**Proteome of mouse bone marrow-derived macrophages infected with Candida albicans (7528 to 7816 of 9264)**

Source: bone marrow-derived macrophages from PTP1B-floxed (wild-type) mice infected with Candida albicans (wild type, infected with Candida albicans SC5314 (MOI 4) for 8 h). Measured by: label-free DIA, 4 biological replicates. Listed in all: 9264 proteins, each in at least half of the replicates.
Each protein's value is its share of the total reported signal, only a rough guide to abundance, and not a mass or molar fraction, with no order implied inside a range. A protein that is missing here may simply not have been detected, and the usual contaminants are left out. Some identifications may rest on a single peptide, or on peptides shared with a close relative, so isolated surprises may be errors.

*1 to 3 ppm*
Gene name	Protein	Organism
Abcb11	Bile salt export pump	Mus musculus
Abcb4	Phosphatidylcholine translocator ABCB4	Mus musculus
Acad11	Acyl-CoA dehydrogenase family member 11	Mus musculus
Adat2	tRNA-specific adenosine deaminase 2	Mus musculus
AGO1	Ago1p	Candida albicans
Akap11	E9A kinase (PRKA) anchor protein 11	Mus musculus
AKR1	Palmitoyltransferase AKR1	Candida albicans
ALB1	Ribosome biogenesis protein ALB1	Candida albicans
Anapc5	Anaphase-promoting complex subunit 5	Mus musculus
Ankrd49	Ankyrin repeat domain-containing protein 49	Mus musculus
Ap4b1	AP-4 complex subunit beta-1	Mus musculus
Ap5m1	AP-5 complex subunit mu-1	Mus musculus
APL5	AP-3 complex subunit delta	Candida albicans
Aplp2	Amyloid beta precursor like protein 2	Mus musculus
Arb2a	Cotranscriptional regulator ARB2A	Mus musculus
ARF1	ADP-ribosylation factor	Candida albicans
Arfrp1	ADP-ribosylation factor-related protein 1	Mus musculus
Arglu1	Arginine and glutamate-rich protein 1	Mus musculus
Arhgef11	E9Q0Rho guanine nucleotide exchange factor (GEF) 11	Mus musculus
Arl6ip4	ADP-ribosylation factor-like protein 6-interacting protein 4	Mus musculus
Asf1a	Histone chaperone ASF1A	Mus musculus
B3gat3	Galactosylgalactosylxylosylprotein 3-beta-glucuronosyltransferase 3	Mus musculus
Bloc1s2	Biogenesis of lysosome-related organelles complex 1 subunit 2	Mus musculus
Bltp2	Bridge-like lipid transfer protein family member 2	Mus musculus
BMT3	Beta-mannosyltransferase 3	Candida albicans
Bscl2	Seipin	Mus musculus
CAALFM_C406790WA	GPN-loop GTPase 3	Candida albicans
Calcrl	Calcitonin gene-related peptide type 1 receptor	Mus musculus
Cap2	Adenylyl cyclase-associated protein 2	Mus musculus
Carnmt1	Carnosine N-methyltransferase	Mus musculus
CCC2	Cu(2+)-transporting P-type ATPase	Candida albicans
Cd1d1	Antigen-presenting glycoprotein CD1d1	Mus musculus
Cd99	CD99 antigen	Mus musculus
Cdca3	Cell division cycle-associated protein 3	Mus musculus
Cdk13	Cyclin-dependent kinase 13	Mus musculus
Cenpa	Histone H3-like centromeric protein A	Mus musculus
Cep41	Centrosomal protein of 41 kDa	Mus musculus
Cfap418	Cilia- and flagella-associated protein 418	Mus musculus
Chd2	Chromodomain-helicase-DNA-binding protein 2	Mus musculus
Churc1	Protein Churchill	Mus musculus
Cic	Protein capicua homolog	Mus musculus
Cip2a	Protein CIP2A	Mus musculus
CLP1	mRNA cleavage and polyadenylation factor CLP1	Candida albicans
Cmip	C-Maf-inducing protein	Mus musculus
Cnep1r1	Nuclear envelope phosphatase-regulatory subunit 1	Mus musculus
Coq3	Ubiquinone biosynthesis O-methyltransferase, mitochondrial	Mus musculus
Coq7	NADPH-dependent 3-demethoxyubiquinone 3-hydroxylase, mitochondrial	Mus musculus
COX19	Cytochrome c oxidase assembly protein COX19	Candida albicans
Crlf2	Cytokine receptor-like factor 2	Mus musculus
Daxx	Death domain-associated protein 6	Mus musculus
DCG1	Dcg1p	Candida albicans
Dcun1d5	DCN1-like protein 5	Mus musculus
Ddx10	Probable ATP-dependent RNA helicase DDX10	Mus musculus
Dgcr8	Microprocessor complex subunit DGCR8	Mus musculus
Dgke	Diacylglycerol kinase epsilon	Mus musculus
Dhx57	Putative ATP-dependent RNA helicase DHX57	Mus musculus
Diablo	Diablo IAP-binding mitochondrial protein	Mus musculus
DOT4	Ubiquitin-specific protease	Candida albicans
Dph6	Diphthine--ammonia ligase	Mus musculus
DPM3	Dolichol-phosphate mannosyltransferase subunit 3	Candida albicans
DPP3	Bifunctional diacylglycerol diphosphate phosphatase/phosphatidate phosphatase	Candida albicans
Dpy19l1	Protein C-mannosyl-transferase DPY19L1	Mus musculus
Dse	Dermatan-sulfate epimerase	Mus musculus
DSL1	Dsl1p	Candida albicans
ECM14	Putative metallocarboxypeptidase	Candida albicans
Ehmt1	Histone-lysine N-methyltransferase EHMT1	Mus musculus
Endog	Endonuclease G, mitochondrial	Mus musculus
Etnk1	Ethanolamine kinase 1	Mus musculus
Exog	Nuclease EXOG, mitochondrial	Mus musculus
F13b	Coagulation factor XIII B chain	Mus musculus
Fam107b	Protein FAM107B	Mus musculus
Fbxo30	F-box only protein 30	Mus musculus
Fdx2	Ferredoxin-2, mitochondrial	Mus musculus
FGR32	Fgr32p	Candida albicans
Fmnl3	Formin-like protein 3	Mus musculus
FRP6	Frp6p	Candida albicans
Fxyd5	FXYD domain-containing ion transport regulator 5	Mus musculus
FZO1	Mitofusin	Candida albicans
GDT1	GDT1 family protein	Candida albicans
Glce	D-glucuronyl C5-epimerase	Mus musculus
Gnb4	Guanine nucleotide-binding protein subunit beta-4	Mus musculus
Gpalpp1	GPALPP motifs-containing protein 1	Mus musculus
Grk6	G protein-coupled receptor kinase 6	Mus musculus
Haus5	HAUS augmin-like complex subunit 5	Mus musculus
Hemk2	Methyltransferase HEMK2	Mus musculus
HGT19	Hgt19p	Candida albicans
Hirip3	HIRA-interacting protein 3	Mus musculus
IFD3	Ifd3p	Candida albicans
Ifnk	Interferon kappa	Mus musculus
INO4	Ino4p	Candida albicans
Irf8	Interferon regulatory factor 8	Mus musculus
Ivns1abp	Influenza virus NS1A-binding protein homolog	Mus musculus
Jtb	Protein JTB	Mus musculus
Kctd10	BTB/POZ domain-containing adapter for CUL3-mediated RhoA degradation protein 3	Mus musculus
Kctd21	BTB/POZ domain-containing protein KCTD21	Mus musculus
Kif22	Kinesin-like protein KIF22	Mus musculus
Krt19	Keratin, type I cytoskeletal 19	Mus musculus
Leng8	Leukocyte receptor cluster member 8 homolog	Mus musculus
Lig3	DNA ligase 3	Mus musculus
Llph	Protein LLP homolog	Mus musculus
Lmbrd2	G-protein coupled receptor-associated protein LMBRD2	Mus musculus
LPG20	Aldo-keto reductase superfamily protein	Candida albicans
LPT1	Lysophospholipid acyltransferase	Candida albicans
Lyz1	Lysozyme C-1	Mus musculus
Maip1	m-AAA protease-interacting protein 1, mitochondrial	Mus musculus
Map2k5	Dual specificity mitogen-activated protein kinase kinase 5	Mus musculus
Mark3	MAP/microtubule affinity-regulating kinase 3	Mus musculus
Mast3	Microtubule-associated serine/threonine-protein kinase 3	Mus musculus
Mbnl2	Muscleblind-like protein 2	Mus musculus
Med14	Mediator of RNA polymerase II transcription subunit 14	Mus musculus
Med20	Mediator of RNA polymerase II transcription subunit 20	Mus musculus
Med22	Mediator of RNA polymerase II transcription subunit 22	Mus musculus
Med8	Mediator of RNA polymerase II transcription subunit 8	Mus musculus
Mepce	7SK snRNA methylphosphate capping enzyme	Mus musculus
Mkrn1	E3 ubiquitin-protein ligase makorin-1	Mus musculus
Mmtag2	Multiple myeloma tumor-associated protein 2 homolog	Mus musculus
MOB1	Mob1p	Candida albicans
Mrpl3	Large ribosomal subunit protein uL3m	Mus musculus
Mrpl32	Large ribosomal subunit protein bL32m	Mus musculus
Mrpl34	Large ribosomal subunit protein bL34m	Mus musculus
Mrps24	Small ribosomal subunit protein uS3m	Mus musculus
Mrps6	Small ribosomal subunit protein bS6m	Mus musculus
Mt-Cyb	Cytochrome b	Mus musculus
Mtatp6	ATP synthase F(0) complex subunit a	Mus musculus
MTG1	Putative GTPase	Candida albicans
Mtif3	Translation initiation factor IF-3, mitochondrial	Mus musculus
Mtr	Methionine synthase	Mus musculus
Ncoa7	Nuclear receptor coactivator 7	Mus musculus
Ndufaf4	NADH dehydrogenase [ubiquinone] 1 alpha subcomplex assembly factor 4	Mus musculus
Ndufaf7	Protein arginine methyltransferase NDUFAF7, mitochondrial	Mus musculus
Nedd4	E3 ubiquitin-protein ligase NEDD4	Mus musculus
Nfkbib	NF-kappa-B inhibitor beta	Mus musculus
Nfyc	Nuclear transcription factor Y subunit gamma	Mus musculus
Ngdn	Neuroguidin	Mus musculus
Ninj1	Ninjurin-1	Mus musculus
NIT2	Putative hydrolase	Candida albicans
NOP13	Nop13p	Candida albicans
Nsd3	Histone-lysine N-methyltransferase NSD3	Mus musculus
NUP49	FG-nucleoporin	Candida albicans
Ogfod3	2-oxoglutarate and iron-dependent oxygenase domain-containing protein 3	Mus musculus
orf19.10051	ZZ-type domain-containing protein	Candida albicans
orf19.10052	Thioredoxin domain-containing protein	Candida albicans
orf19.10302	AP-2 complex subunit alpha	Candida albicans
orf19.10432	Apyrase	Candida albicans
orf19.10451	C2H2-type domain-containing protein	Candida albicans
orf19.10575	Protein ILM1	Candida albicans
orf19.10776	Uncharacterized protein	Candida albicans
orf19.10950	Ran GTPase-binding protein	Candida albicans
orf19.11208	rRNA-binding ribosome biosynthesis protein	Candida albicans
orf19.11403	Putative serine hydrolase	Candida albicans
orf19.11783	Vacuolar protein-sorting-associated protein 46	Candida albicans
orf19.11991	Folylpolyglutamate synthase	Candida albicans
orf19.12013	RRM domain-containing protein	Candida albicans
orf19.12051	Exosome non-catalytic core subunit	Candida albicans
orf19.12850	RAVE complex protein Rav1 C-terminal domain-containing protein	Candida albicans
orf19.12950	RRM domain-containing protein	Candida albicans
orf19.13186	2-deoxy-D-gluconate 3-dehydrogenase	Candida albicans
orf19.13983	Ethionine resistance-conferring protein 1	Candida albicans
orf19.14156	U1 snRNP complex subunit	Candida albicans
orf19.2472.1	Uncharacterized protein	Candida albicans
orf19.4192.1	Uncharacterized protein	Candida albicans
orf19.6175	Fcf2 pre-rRNA processing C-terminal domain-containing protein	Candida albicans
orf19.6187	Carbohydrate kinase PfkB domain-containing protein	Candida albicans
orf19.6905	UPF0052-domain-containing protein	Candida albicans
orf19.7059	mRNA-processing endoribonuclease	Candida albicans
orf19.7224	RBR-type E3 ubiquitin transferase	Candida albicans
orf19.7982	Nuclear control of ATPase protein 2	Candida albicans
orf19.8142	Ribosylnicotinamide kinase	Candida albicans
orf19.8219	WD_REPEATS_REGION domain-containing protein	Candida albicans
orf19.836.1	Small nuclear ribonucleoprotein G	Candida albicans
orf19.8377	Dilute domain-containing protein	Candida albicans
orf19.8455	Ino eighty subunit 1	Candida albicans
orf19.8483	MIF4G domain-containing protein	Candida albicans
orf19.8603	Glycerophosphocholine acyltransferase 1	Candida albicans
orf19.8645	Lysophosphatidic acid acyltransferase	Candida albicans
orf19.8659	CinA C-terminal domain-containing protein	Candida albicans
orf19.8744	Uncharacterized protein	Candida albicans
orf19.8771	2-aminoadipate transaminase	Candida albicans
orf19.8915	ATP-dependent RNA helicase	Candida albicans
orf19.8970	Protein disulfide isomerase	Candida albicans
orf19.9187	Cyclin-dependent serine/threonine protein kinase	Candida albicans
orf19.9259	HIG1 domain-containing protein	Candida albicans
orf19.9785	NADP-dependent oxidoreductase domain-containing protein	Candida albicans
orf19.9802	NADPH:quinone reductase	Candida albicans
orf19.9882	Selenoprotein O	Candida albicans
orf19.9914	V-type ATPase assembly factor PKR1	Candida albicans
orf19.9922	U3 small nucleolar RNA-associated protein 11	Candida albicans
orf19.9982	2-dehydropantoate 2-reductase	Candida albicans
orf19.9988	Uncharacterized protein	Candida albicans
orf19.9993	Uncharacterized protein	Candida albicans
P10404	MLV-related proviral Env polyprotein	Mus musculus
Padi4	Protein-arginine deiminase type-4	Mus musculus
Parl	Presenilin-associated rhomboid-like protein, mitochondrial	Mus musculus
Pex13	Peroxisomal membrane protein PEX13	Mus musculus
Pex6	Peroxisomal ATPase PEX6	Mus musculus
PHO91	Pho91p	Candida albicans
Pilrb2/Pilra	Paired immunoglobulin-like type 2 receptor beta-2	Mus musculus
Pld2	Phospholipase D2	Mus musculus
Plpp2	Phospholipid phosphatase 2	Mus musculus
Plscr1	Phospholipid scramblase 1	Mus musculus
PNG1	Peptide-N(4)-(N-acetyl-beta-glucosaminyl)asparagine amidase	Candida albicans
Ppil3	Peptidyl-prolyl cis-trans isomerase-like 3	Mus musculus
Prkca	Protein kinase C alpha type	Mus musculus
PTP1	Tyrosine protein phosphatase	Candida albicans
PTR22	Ptr22p	Candida albicans
Ptrh1	Probable peptidyl-tRNA hydrolase	Mus musculus
PUS4	tRNA pseudouridine(55) synthase	Candida albicans
Q80WR5	UPF0688 protein C1orf174 homolog	Mus musculus
Q9D7E4	UPF0449 protein C19orf25 homolog	Mus musculus
Rab2b	Ras-related protein Rab-2B	Mus musculus
Rab4a	Ras-related protein Rab-4A	Mus musculus
Rabl3	Rab-like protein 3	Mus musculus
Rassf5	Ras association domain-containing protein 5	Mus musculus
RFG1	Repressor of filamentous growth 1	Candida albicans
Riok2	Serine/threonine-protein kinase RIO2	Mus musculus
Rnf34	E3 ubiquitin-protein ligase RNF34	Mus musculus
RPB11	DNA-directed RNA polymerase II core subunit	Candida albicans
Rpp25l	Ribonuclease P protein subunit p25-like protein	Mus musculus
Rrp8	Ribosomal RNA-processing protein 8	Mus musculus
RSA3	Ribosome assembly protein 3	Candida albicans
Rsl24d1	Probable ribosome biogenesis protein RLP24	Mus musculus
Rsrc2	Arginine/serine-rich coiled-coil protein 2	Mus musculus
Rtn1	Reticulon-1	Mus musculus
Sap30	Histone deacetylase complex subunit SAP30	Mus musculus
SAS10	rRNA-processing protein	Candida albicans
SCP1	Scp1p	Candida albicans
SEC3	GTP-Rho binding exocyst subunit	Candida albicans
Serhl	Serine hydrolase-like protein	Mus musculus
SET5	Histone-lysine N-methyltransferase SET5	Candida albicans
Setdb1	Histone-lysine N-methyltransferase SETDB1	Mus musculus
Sidt2	SID1 transmembrane family member 2	Mus musculus
Sike1	Suppressor of IKBKE 1	Mus musculus
Slc2a8	Solute carrier family 2, facilitated glucose transporter member 8	Mus musculus
Slc39a6	Zinc transporter ZIP6	Mus musculus
Slc7a6	Y+L amino acid transporter 2	Mus musculus
Slc7a7	Y+L amino acid transporter 1	Mus musculus
SLD1	Delta 8-(E)-sphingolipid desaturase	Candida albicans
Smad1	Mothers against decapentaplegic homolog 1	Mus musculus
SMP2	Phosphatidate phosphatase	Candida albicans
Snip1	Smad nuclear-interacting protein 1	Mus musculus
SNU114	U5 snRNP GTPase	Candida albicans
SNX41	Sorting nexin-41	Candida albicans
Sp3	Transcription factor Sp3	Mus musculus
St3gal5	Lactosylceramide alpha-2,3-sialyltransferase	Mus musculus
Stk11	Serine/threonine-protein kinase STK11	Mus musculus
Sugp1	SURP and G-patch domain-containing protein 1	Mus musculus
Swi5	DNA repair protein SWI5 homolog	Mus musculus
Tamm41	Phosphatidate cytidylyltransferase, mitochondrial	Mus musculus
Tbc1d23	TBC1 domain family member 23	Mus musculus
Tbc1d4	TBC1 domain family member 4	Mus musculus
Tecpr2	Q3Tectonin beta-propeller repeat containing 2	Mus musculus
Tex2	Testis-expressed protein 2	Mus musculus
Tgoln1	Trans-Golgi network integral membrane protein 1	Mus musculus
TIM22	Mitochondrial import inner membrane translocase subunit TIM22	Candida albicans
Timm22	Mitochondrial import inner membrane translocase subunit Tim22	Mus musculus
Tle5	TLE family member 5	Mus musculus
Tm7sf2	Delta(14)-sterol reductase TM7SF2	Mus musculus
Tma7	Translation machinery-associated protein 7	Mus musculus
Tmbim1	Protein lifeguard 3	Mus musculus
Tmem147	BOS complex subunit TMEM147	Mus musculus
Tmem230	Transmembrane protein 230	Mus musculus
Tmem258	Dolichyl-diphosphooligosaccharide--protein glycosyltransferase subunit TMEM258	Mus musculus
Tnfrsf26	Tumor necrosis factor receptor superfamily member 26	Mus musculus
Tomm20	Mitochondrial import receptor subunit TOM20 homolog	Mus musculus
Tomm7	Mitochondrial import receptor subunit TOM7 homolog	Mus musculus
TRM9	tRNA (Carboxymethyluridine(34)-5-O)-methyltransferase	Candida albicans
Tspan31	Tetraspanin-31	Mus musculus
Tsr2	Pre-rRNA-processing protein TSR2 homolog	Mus musculus
Ttc9c	Tetratricopeptide repeat protein 9C	Mus musculus
TUB4	Tubulin gamma chain	Candida albicans
Ube2d1	Ubiquitin-conjugating enzyme E2 D1	Mus musculus
Ube3b	Ubiquitin-protein ligase E3B	Mus musculus
Ublcp1	Ubiquitin-like domain-containing CTD phosphatase 1	Mus musculus
Usb1	U6 snRNA phosphodiesterase 1	Mus musculus
Vrk3	Serine/threonine-protein kinase VRK3	Mus musculus
VRP1	Vrp1p	Candida albicans
Wdr55	WD repeat-containing protein 55	Mus musculus
WOR3	White-opaque regulator 3	Candida albicans
Xylb	Xylulose kinase	Mus musculus
YAE1	Protein YAE1	Candida albicans
YAH1	Adrenodoxin	Candida albicans
YAK1	Serine/threonine protein kinase	Candida albicans
Yipf6	Protein YIPF6	Mus musculus
YPI2	Type 1 phosphatases regulator YPI2	Candida albicans
Ythdc2	3'-5' RNA helicase YTHDC2	Mus musculus
Zfand1	AN1-type zinc finger protein 1	Mus musculus
Zfp2	Zinc finger protein ZFP2	Mus musculus
Znf263	Zinc finger protein 263	Mus musculus
Znf598	E3 ubiquitin-protein ligase ZNF598	Mus musculus